## Pleurotus ostreatus PLEOSDRAFT_1044894 Ribos_L4_asso_C domain-containing protein

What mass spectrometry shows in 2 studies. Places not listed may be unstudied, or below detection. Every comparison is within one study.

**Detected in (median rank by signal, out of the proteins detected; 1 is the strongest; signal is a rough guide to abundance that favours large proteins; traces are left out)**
- cultured cells [no. 43 of 3500 (2 studies, 38 to 48)]

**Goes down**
- xylose only vs glucose only as carbon source — Pleurotus ostreatus mycelium grown in submerged culture — 2.2-fold (n=2)
- 30% glucose/70% xylose vs glucose only as carbon source — Pleurotus ostreatus mycelium grown in submerged culture — 2-fold (n=2)